DONSON (Protein downstream neighbor of Son) in Homo sapiens [Q9NYP3]

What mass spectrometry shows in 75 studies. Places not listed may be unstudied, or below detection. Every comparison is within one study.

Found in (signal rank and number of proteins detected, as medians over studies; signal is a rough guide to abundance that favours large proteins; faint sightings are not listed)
• SK-MEL-28 cells | rank 3800 of 11000 (1 study)
• Flp-In T-REx 293 cells | rank 3700 of 8300 (1 study)
• K562 cells | rank 4300 of 7700 (8 studies, middle half 3300 to 4500)
• HEK293 cells | rank 4600 of 8100 (9 studies, middle half 4300 to 5500)
• Flp-In 293 cells | rank 4500 of 7700 (1 study)
• SaOS-2 cells | rank 4300 of 7000 (1 study)
• HEK293T cells | rank 4800 of 8100 (7 studies, 4200 to 5800)
• D283 Med cells | rank 5200 of 9600 (1 study)
• germinal vesicle oocytes | rank 4100 of 6000 (1 study)
• H460 cells | rank 4300 of 6500 (1 study)
• SUM159PT cells | rank 4600 of 7200 (1 study)
• HAP1 cells | rank 5000 of 7600 (3 studies, 4600 to 5800)
• SU.86.86 cells | rank 5200 of 7900 (1 study)
• BT-20 cells | rank 5300 of 8100 (1 study)
• U2OS cells | rank 5100 of 7400 (1 study)
• lymphoma cell lines | rank 5700 of 9100 (1 study)
• HEK293 Flp-In cells | rank 5600 of 8400 (1 study)
• COR-L24 cells | rank 5700 of 8500 (1 study)
• 1321N1 cells | rank 6400 of 11000 (1 study)
• HCT116 cells | rank 5900 of 9000 (2 studies, 4700 to 7000)
• T-REx-293 cells | rank 5800 of 8900 (1 study)
• NALM-6 cells | rank 5700 of 8100 (1 study)
• LS180 cells | rank 6900 of 11000 (1 study)
• Huh7 cells | rank 7100 of 10000 (2 studies, 6800 to 7400)
• MDA-MB-468 cells | rank 7400 of 11000 (1 study)

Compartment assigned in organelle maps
• nucleus | U2OS cells, NCI-H1568 cells, NCI-H1975 cells, NCI-H2009 cells, NCI-H727 cells, Flp-In 293 cells

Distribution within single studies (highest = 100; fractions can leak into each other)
• HCC1954 cells 100, HCC70 cells 85, HCC1937 cells 79, HCC1187 cells 62, down to MCF7 cells 41
• BT-20 cells 100, SUM149PT cells 91, HCC38 cells 82, CAL-51 cells 77, down to MCF7 cells 36

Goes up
• human AC16 cardiomyocyte cell line cells | shRPL3 with RPL3L expression vs parental RPL3-expressing cells, both with doxycycline for 8 days | 1.6-fold (n=3)
• human DLD-1 colorectal cancer cells | WEHI-092 (10 µM, 6 h) vs DMSO | 1.8-fold (n=5)
• human DLD-1 colorectal adenocarcinoma cells | WEHI-092 (6 h) vs DMSO | 1.8-fold (n=5)
• human HEK293 cells grown on galactose medium | HA-tagged Orf9b expression vs mock, in TOM70 knockdown cells | quantified only in KD Orf9b (n=4)
• human HEK293 cells | COX6B1 knockout vs wild type | 2.1-fold (n=3)
• human HEK293 cells | ATP5F1B knockout vs wild type | 1.5-fold (n=3)
• human HEK293T cells | MLN4924 vs DMSO in complete medium | 3-fold (n=4)
• human HEK293T cells | MLN4924 vs DMSO in cysteine-free medium | 1.8-fold (n=4)
• human HT-1080 fibrosarcoma cells | elesclomol with CuCl2 vs vehicle (DMSO) | 1.5-fold (n=3)
• human IMR90 lung fibroblasts | 8 uM Bortezomib (4 h) vs untreated, proliferative cells | 1.7-fold (n=4)
• human induced pluripotent stem cells 201B7 vs human dermal fibroblasts HDF1388 in culture | iPSC 201B7 vs parental dermal fibroblasts | quantified only in iPSC (n=3)
• human PaTu-8902 pancreatic cancer cells | 500 nM brequinar (7 days) vs DMSO | 1.7-fold (n=3)
• human PaTu-8902 pancreatic cancer cells | 5 uM brequinar (7 days) vs DMSO | 1.9-fold (n=3)
• human U937 promonocytic cells | DON vs untreated | 1.6-fold (n=3)
• human U937 promonocytic cells | DON plus prostratin vs untreated | 1.7-fold (n=3)

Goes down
• human A431 epidermoid carcinoma cells | gefitinib (48 h) vs untreated, both with control siRNA | 1.4-fold (n=3)
• human A431 epidermoid carcinoma cells | gefitinib (48 h) vs untreated, both with BCL6 siRNA | 1.4-fold (n=3)
• patient-derived GNS166 glioma stem cells cultured as adherent neural stem cell cultures | 5 µM FRB44 vs untreated | quantified only in Control (n=4)
• patient-derived GNS166 glioma stem cells cultured as adherent neural stem cell cultures | 5 µM FRB56 vs untreated | quantified only in Control (n=4)
• human HCC827 lung adenocarcinoma cells | gefitinib-resistant HCC827/GR vs parental HCC827 | quantified only in HCC827 parental (n=3)
• human HCT-116 colon cancer cells | CB039 (24 h) vs DMSO | 3.1-fold (n=4)
• human HCT-116 colon cancer cells | CB093 (24 h) vs DMSO | 1.8-fold (n=4)
• human HCT116 cells with auxin-inducible degron-tagged UPF1 | auxin-induced UPF1 depletion (18 h) vs DMSO | 1.6-fold (n=5)
• human HCT116 cells with auxin-inducible degron-tagged UPF1 | auxin-induced UPF1 depletion (24 h) vs DMSO | 1.8-fold (n=4)
• human HEK293 cells | BI03058451 (1 µM, 24 h) vs DMSO | 1.4-fold (n=3)
• human HEK293 cells | cycloheximide (100 µg/ml, 24 h) vs DMSO | 1.3-fold (n=3)
• human HEK293 cells | CC-885 (1 µM, 24 h) vs DMSO | 1.3-fold (n=3)
• human HEK293T cells | chronic heat stress 39 °C for 4 days vs 37 °C, wild type | 1.6-fold (n=3)
• human HMC3 microglial cells | Torin2 (24 h) vs DMSO | 2.5-fold (n=3)
• human HT29 colorectal cancer cells | PHD2 and GSTP1 double knockout vs control | 1.8-fold (n=3)
• human Huh7 hepatoma cells | MERS-CoV infection (24 h) vs mock | 1.3-fold (n=3)
• proliferative early-passage human IMR90 lung fibroblasts | Inflachromene (5 days) vs untreated | quantified only in untreated (n=3)
• proliferative early-passage human IMR90 lung fibroblasts | DMAG-17 (3 days) vs untreated | quantified only in untreated (n=3)
• proliferative early-passage human IMR90 lung fibroblasts | serum starvation (0.01% FBS, 1 day) vs complete medium | quantified only in untreated (n=3)
• proliferative early-passage human IMR90 lung fibroblasts | hydrogen peroxide (2 h, lysed 24 h later) vs untreated | quantified only in untreated (n=3)
• H9 human embryonic stem cells differentiating into induced neurons by NGN2 induction | day 2 vs day 0 of neuronal differentiation | 1.6-fold (n=2)
• H9 human embryonic stem cells differentiating into induced neurons by NGN2 induction | day 4 vs day 0 of neuronal differentiation | 1.6-fold (n=2)
• H9 human embryonic stem cells differentiating into induced neurons by NGN2 induction | day 6 vs day 0 of neuronal differentiation | 1.6-fold (n=2)
• H9 human embryonic stem cells differentiating into induced neurons by NGN2 induction | day 8 vs day 0 of neuronal differentiation | 3-fold (n=2); this study has 2 more such comparisons
• human iPSC-derived cells carrying doxycycline-inducible NGN2, cultured feeder-free | day 7 of neuronal induction vs undifferentiated iPSCs | quantified only in iPSC (n=3)
• human iPSC-derived cells carrying doxycycline-inducible NGN2, cultured feeder-free | day 14 of neuronal induction vs undifferentiated iPSCs | quantified only in iPSC (n=3)
• human induced pluripotent stem cells differentiated into keratinocytes in culture | day 17 of differentiation vs day 0 | quantified only in Day 0 (n=5)
• chronically BRAF-inhibitor adapted human K029A melanoma cells | pitavastatin (24 h) vs DMSO, in LacZ-expressing cells | 1.3-fold (n=3)
• human MM.1S multiple myeloma cells | palbociclib (24 h) vs DMSO | 3.3-fold (n=2)
• human MM.1S multiple myeloma cells | YKL-06-102 (24 h) vs DMSO | 2.5-fold (n=2)
• human NCI-H1944 lung adenocarcinoma cells | IFN-γ (48 h) vs no IFN-γ, both with negative control siRNA | 1.7-fold (n=3)
• human NCI-H1944 lung adenocarcinoma cells | IFN-γ (48 h) vs no IFN-γ, both with PTP4A1 siRNA | 1.5-fold (n=3)
• human PANC-1 pancreatic cancer cells | RMC-7977 (24 h) vs DMSO | 3.5-fold (n=3)
• human PANC-1 pancreatic cancer cells | RMC-7977 (168 h) vs DMSO | 2.9-fold (n=3)
• human PaTu-8988T pancreatic cancer cells | 5 uM brequinar (24 h) vs DMSO | 1.4-fold (n=3)
• human SH-SY5Y neuroblastoma cells | differentiation for 10 days vs undifferentiated, wild type | quantified only in WT undifferentiated (n=3)
• human SK-MEL-2 melanoma cells | CDS2 knockout vs control sgRNA | 1.6-fold (n=4)
• human SKOV3-IP1 ovarian cancer cells | 500 nM decitabine vs untreated | quantified only in control (n=3)

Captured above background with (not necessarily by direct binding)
• tagged-bait pull-downs from human Flp-In T-REx 293 cells | ADAR1 p150 wild-type bait vs GFP control bait, interferon treated | 6.9-fold (n=3)

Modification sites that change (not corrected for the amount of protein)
• S34 phosphorylation (Q9NYP3): human BT-474 cells | 10% serum (10 min) vs untreated | 1.6-fold lower (n=4)
• S34 phosphorylation (Q9NYP3): human NCI-H358 lung cancer cells | MRTX1257 (24 h) vs DMSO | 2.1-fold lower (n=4)
• S34 phosphorylation (Q9NYP3): human pancreatic ductal adenocarcinoma cells | copanlisib (24 h) vs vehicle control (24 h) | 8.8-fold lower (n=3)
• S34 phosphorylation (Q9NYP3): human pancreatic ductal adenocarcinoma cells | copanlisib plus subasumstat (24 h) vs vehicle control (24 h) | 4.6-fold lower (n=3)
• S9 phosphorylation (Q9NYP3): human HaCaT cells | 10% serum (10 min) vs untreated | 25-fold lower (n=4)
• S9 phosphorylation (Q9NYP3): human MIA PaCa-2 pancreatic cancer cells | MRTX1257 (24 h) vs DMSO | 1.3-fold lower (n=4)